# Homo sapiens Ras-related protein Rab-9B (RAB9B)

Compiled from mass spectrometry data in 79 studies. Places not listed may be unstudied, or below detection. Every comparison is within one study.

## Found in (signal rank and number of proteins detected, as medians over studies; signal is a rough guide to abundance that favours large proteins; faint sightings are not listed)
  trophectoderm-like cells — #610 of 8600 (1 study)
  OVCAR-3 cells — #1300 of 7300 (1 study)
  iPSC-derived midbrain dopaminergic neurons — #1700 of 6800 (2 studies, 1500 to 2000)
  stem cell-derived cardiomyocyte aggregates — #1500 of 4000 (1 study)
  OV231 cells — #2200 of 7200 (1 study)
  iPSC-derived astrocytes — #2000 of 6100 (2 studies, 1700 to 2300)
  frontal cortex — #1900 of 4100 (3 studies, 1800 to 4200)
  heart left ventricle — #2300 of 5500 (3 studies, 1500 to 3000)
  cerebellum — #1800 of 3400 (2 studies, 1700 to 2000)
  iPSC-derived neurons — #2600 of 6900 (3 studies, 2600 to 4000)
  white matter — #2700 of 6900 (1 study)
  temporal cortex — #2200 of 4300 (1 study)
  cortical organoids — #2500 of 5400 (2 studies, 2400 to 2600)
  substantia nigra — #2500 of 5200 (1 study)
  myocardium — #2700 of 6000 (1 study)
  left ventricle myocardium — #1800 of 2700 (1 study)
  telencephalic organoids — #2800 of 5900 (1 study)
  left ventricle — #2600 of 5000 (5 studies, 2100 to 4200)
  iPSC-derived cortical neurons — #2700 of 5500 (2 studies, 1700 to 3700)
  occipital cortex — #2300 of 3800 (1 study)
  stem cell-derived islets — #2500 of 4700 (1 study)
  interventricular septum — #2700 of 5400 (1 study)
  skeletal muscle — #2400 of 4100 (2 studies, 2000 to 2900)
  temporal lobe — #2300 of 3800 (1 study)
  parietal cortex — #2300 of 3700 (1 study)
  hippocampal graft (Homo sapiens with Mus musculus) — #3500 of 7600 (1 study)
  dentate gyrus — #2900 of 4900 (1 study)
  left atrium — #3300 of 5300 (1 study)
  right atrium — #3400 of 5300 (1 study)
  iPSC-derived neural cells — #4300 of 8300 (1 study)
  hippocampus — #3400 of 5300 (1 study)
  entorhinal cortex — #3300 of 4800 (1 study)
  cerebral cortex — #3600 of 5500 (2 studies, 3300 to 3900)
  PEO1 cells — #3800 of 6300 (1 study)
  perirhinal cortex — #3400 of 4900 (1 study)
  OV81.2 cells — #4400 of 7200 (1 study)
  cardiac organoids — #4200 of 6600 (1 study)
  prefrontal cortex — #4800 of 8500 (1 study)
  cerebral organoids — #4500 of 7300 (2 studies, 4100 to 4800)
  pancreatic islets — #4400 of 6900 (1 study)
  iPSC-derived dopaminergic neurons — #5200 of 8800 (1 study)
  Jurkat cells — #4900 of 7600 (2 studies, 4500 to 5400)
  medulloblastoma — #4900 of 7200 (1 study)
  mobilized peripheral blood CD34+ cells — #5400 of 8300 (1 study)
  iPSC-derived neuronal cells — #5300 of 7600 (1 study)
  D283 Med cells — #6600 of 9600 (1 study)

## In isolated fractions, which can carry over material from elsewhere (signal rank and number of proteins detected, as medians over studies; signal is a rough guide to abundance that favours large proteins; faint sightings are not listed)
  neuroblastoma xenograft, plasma membrane — #450 of 4400 (1 study)
  NB-EBC1 cells, plasma membrane — #1200 of 5000 (1 study)

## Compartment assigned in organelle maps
  Golgi apparatus, including endosome and lysosome (UniProt gives cell membrane and cytoplasmic vesicle) — MCF7 cells, U251 cells
  cytosol — NCI-H2009 cells
  lysosome (UniProt gives cell membrane and cytoplasmic vesicle) — HEK293 cells

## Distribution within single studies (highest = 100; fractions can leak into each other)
  LCC2 cells 100, HCC1187 cells 80, MCF7 cells 43, BT-549 cells 41, down to SK-BR-3 cells 21
  COG-LL-394h cells 100, Jurkat cells 52, MOLT-4 cells 51, PF-382 cells 51, down to MHH-CALL-4 cells 13

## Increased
  ITM2B knockdown vs control [migrasomes purified from human 786-O renal carcinoma cells]: 1.9x (n=3)
  day 43 vs day 0 of differentiation [human cerebral organoids derived from stem cells]: 1.6x (n=4)
  day 70 vs day 0 of differentiation [human cerebral organoids derived from stem cells]: 2.3x (n=4)
  day 120 vs day 0 of differentiation [human cerebral organoids derived from stem cells]: 2.2x (n=4)
  cortical organoids (IDMA medium) vs undifferentiated iPSCs [10-week cortical organoids differentiated from human induced pluripotent stem cells vs human induced pluripotent stem cells (UCLiOO017-A-1 line)]: quantified only in IDMA organoid (n=3)
  cortical organoids (BrainPhys medium) vs undifferentiated iPSCs [10-week cortical organoids differentiated from human induced pluripotent stem cells vs human induced pluripotent stem cells (UCLiOO017-A-1 line)]: quantified only in BrainPhys organoid (n=3)
  14 days of differentiation (PBS) vs undifferentiated [human neural stem cells differentiated in culture for 14 days vs human neural stem cells in culture]: quantified only in PBS (n=3)
  gefitinib-resistant HCC827/GR vs parental HCC827 [human HCC827 lung adenocarcinoma cells]: quantified only in GR resistant (n=3)
  chronic heat stress 39 °C for 1 day vs 37 °C, wild type [human HEK293T cells]: 1.8x (n=3)
  chronic heat stress 39 °C for 4 days vs 37 °C, wild type [human HEK293T cells]: 2.4x (n=3)
  chronic heat stress 39 °C for 4 days vs 37 °C, Hsp90α knockout [human HEK293T cells]: 2.8x (n=3)
  chronic heat stress 39 °C for 4 days vs 37 °C, Hsp90β knockout [human HEK293T cells]: 2.2x (n=3)
  cPDS vs untreated [human HEK293T cells]: 1.9x (n=5)
  NDUFB10 knockout vs wild type [human HEK293T cells]: 1.7x (n=3)
  MVA infection with cytosine arabinoside (18 h) vs mock-infected [human HFFF-TERT telomerase-immortalised foreskin fibroblasts]: 1.4x (n=2)
  Torin2 (24 h) vs DMSO [human HMC3 microglial cells]: 1.6x (n=3)
  ATG12 knockout vs wild type [day-12 induced neurons derived from human H9 embryonic stem cells]: 1.4x (n=3)
  9 days of differentiation vs undifferentiated iPSCs [human iPSC-derived NGN2-induced glial-free excitatory neurons (igNeurons) differentiated from iPSCs]: quantified only in Day 9 (n=3)
  day 15 vs day 9 of differentiation [human iPSC-derived NGN2-induced glial-free excitatory neurons (igNeurons) differentiated from iPSCs]: 1.5x (n=3)
  day 40 neurons vs undifferentiated iPSCs [human iPSC-derived NGN2-induced glial-free excitatory neurons (igNeurons) differentiated from iPSCs]: quantified only in Day 40 (n=3)
  day 7 of neuronal induction vs undifferentiated iPSCs [human iPSC-derived cells carrying doxycycline-inducible NGN2, cultured feeder-free]: quantified only in Day 7 neurons (n=3)
  day 14 of neuronal induction vs undifferentiated iPSCs [human iPSC-derived cells carrying doxycycline-inducible NGN2, cultured feeder-free]: quantified only in Day 14 neurons (n=3)
  day 60 vs day 5 of maturation, cTnC D65A mutant [human iPSC-derived cardiomyocytes]: 46x (n=3)
  day 3 of neuronal differentiation vs undifferentiated iPSCs [human KOLF2.1J iPSCs differentiated into neurons in culture]: 4.7x (n=5)
  day 7 of neuronal differentiation vs undifferentiated iPSCs [human KOLF2.1J iPSCs differentiated into neurons in culture]: 7x (n=5)
  day 10 of neuronal differentiation vs undifferentiated iPSCs [human KOLF2.1J iPSCs differentiated into neurons in culture]: 5.2x (n=5)
  day 14 of neuronal differentiation vs undifferentiated iPSCs [human KOLF2.1J iPSCs differentiated into neurons in culture]: 12x (n=5); this study has 2 more such comparisons
  large cell neuroendocrine carcinoma vs adenocarcinoma [early-stage non-small cell lung cancer tumours]: 1.6x (n=10)
  IGF1 supplementation vs none, day 5 of differentiation [primary human myotubes differentiated in culture from skeletal muscle myoblasts in serum-free medium]: 2.4x (n=4)
  IGF1 supplementation vs none, day 7 of differentiation [primary human myotubes differentiated in culture from skeletal muscle myoblasts in serum-free medium]: 3.1x (n=4)
  IGF1 supplementation vs none, day 9 of differentiation [primary human myotubes differentiated in culture from skeletal muscle myoblasts in serum-free medium]: 2.7x (n=4)
  IGF1 supplementation vs none, day 10 of differentiation [primary human myotubes differentiated in culture from skeletal muscle myoblasts in serum-free medium]: 3.4x (n=4)
  day 10 vs day 1 of differentiation, with IGF1 [primary human myotubes differentiated in culture from skeletal muscle myoblasts in serum-free medium]: 6.7x (n=4)
  5 uM brequinar (24 h) vs DMSO [human PaTu-8988T pancreatic cancer cells]: 1.5x (n=3)
  rosiglitazone vs DMSO (8 days) [in vitro differentiated human SGBS adipocytes]: 1.7x (n=3)
  10 µM TBBPS vs DMSO (8 days) [in vitro differentiated human SGBS adipocytes]: 1.9x (n=4)
  differentiation for 10 days vs undifferentiated, wild type [human SH-SY5Y neuroblastoma cells]: 2.1x (n=3)

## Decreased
  day 4 vs day 0 of neuronal differentiation [H9 human embryonic stem cells differentiating into induced neurons by NGN2 induction]: 1.3x (n=2)
  day 6 vs day 0 of neuronal differentiation [H9 human embryonic stem cells differentiating into induced neurons by NGN2 induction]: 1.3x (n=2)
  48 h after enzymatic dissociation vs undissociated monolayer [human induced pluripotent stem cell-derived retinal pigment epithelium monolayers]: 1.6x (n=3)

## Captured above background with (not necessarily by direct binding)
  SLC12A6 pull-down vs GFP-SH control pull-down [Strep-Tactin pull-downs from human HEK293 cells with doxycycline-induced tagged protein expression]: 43x (n=2)